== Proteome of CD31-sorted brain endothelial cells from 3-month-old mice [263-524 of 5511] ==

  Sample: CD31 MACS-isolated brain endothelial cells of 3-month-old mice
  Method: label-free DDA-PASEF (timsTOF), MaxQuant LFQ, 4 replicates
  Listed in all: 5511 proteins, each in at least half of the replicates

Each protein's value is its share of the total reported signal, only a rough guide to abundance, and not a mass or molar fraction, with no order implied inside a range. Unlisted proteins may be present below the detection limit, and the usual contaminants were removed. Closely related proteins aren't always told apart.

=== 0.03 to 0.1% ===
Ablim1; Acad8; Acadvl; Acsl6; Actr1a; Adh5; Ahcy; Akr1a1; Aldh3a2; Aldh7a1; Aldh9a1; Alyref; Ap2m1; Aqp4; Arhgap1; Arl6ip5; Arpc3; Arpc4; Atg3; Atp1b3; Atp5f1e; Atp5mk; Bcap31; Bdh1; Ca4.
Cald1; Calm3/Calm2/Calm1; Calu; Cap1; Capn2; Capza2; Capzb; Cbx3; Cisd1; Clec9a; Clint1; Cltb; Cnp; Cnpy2; Cox7a2; Csrp1; Ctnna1; Ctnnb1; Ctsb; Cyb5a; Ddc; Ddost; Ddx39b; Ddx5; Decr1.
Dhx9; Dnmbp; Dusp3; Ebp; Eci2; Eef1b; Eftud2; Ehd2; Eif4a3; Elavl1; Eloc; Entpd1; Erlin2; Esd; Esyt2; Ezr; Fis1; Ganab; Gatm; Gbp2; Glul; Gng5; Gpx1; Grn; H2az2/H2az1.
Hacd3; Hba; Hdgf; Hint1; Hint2; Hk1; Hmgb2; Hnrnpa1; Hnrnpab; Hnrnpf; Hnrnpm; Hnrnpul1; Hsd17b10; Hsd17b11; Hspa2; Hspa9; Idh3b; Idh3g; Isoc2a; Itga6; Kpna6; Krt18; Lbr; Lgals1; Lsm2.
M6pr; Map4; Matr3; Mgst3; Mif; Mtch1; Mtdh; Myo5a; Nampt; Naxe; Ncl; Ndrg1; Ndufa10; Ndufa12; Ndufa13; Ndufa5; Ndufa8; Ndufa9; Ndufab1; Ndufb6; Ndufs2; Ndufs3; Ndufs5; Ndufv1; Ndufv2.
Ngp; Niban2; Nme2; Nono; Nup37; Oxct1; Pafah1b1; Palm; Parvb; Pc; Pcbp1; Pdha1; Pea15; Phb1; Picalm; Pkn1; Plbd2; Plec; Pls3; Ppib; Ppp2r1a; Ppt1; Prdx3; Prkcsh; Prxl2a.
Ptbp1; Ptges3; Pura; Qdpr; R3hdm2; Rab14; Rab1a; Rab7a; Rap1a; Rasip1; Rdx; Rhoa; Rpl10/Rpl10l; Rpl10a; Rpl11; Rpl12; Rpl13; Rpl14; Rpl17; Rpl18; Rpl19; Rpl23; Rpl23a; Rpl27a; Rpl3.
Rpl30; Rpl31; Rpl32; Rpl4; Rpl5; Rpl6; Rpl7; Rpl7a; Rpl8; Rpn1; Rpn2; Rps10; Rps13; Rps16; Rps18; Rps19; Rps21; Rps3; Rps3a; Rps4x; Rps5; Rps7; Rps8; Rsu1; Ruvbl1.
S100a11; S100a13; Sdhb; Serpinb6; Serpinh1; Sf3b6; Sfxn3; Sfxn5; Sgta; Sh3bgrl; Slc12a2; Slc1a2; Slc1a3; Slc25a12; Slc25a13; Slc38a3; Slco1a4; Snrnp200; Snrpd2; Snu13; Sorbs1; Sorbs2; Spr; Sri; Srsf1.
Srsf2; Srsf7; Stip1; Stx12; Sucla2; Tagln; Taldo1; Tardbp; Tecr; Tfrc; Tmed10; Tmed4; Tmsb4x; Tor1aip1; Tpd52l2; Tpm1; Tpm3-rs7; Tpp1; Tppp3; Tra2b; Tst; Ttr; Tufm; Txn; Uaca.
Uba1; Ube2n; Uqcr10; Uqcrb; Uqcrfs1; Vdac3; Washc2; Wdr1; Ywhag; Ywhah; Zmpste24; Znf22.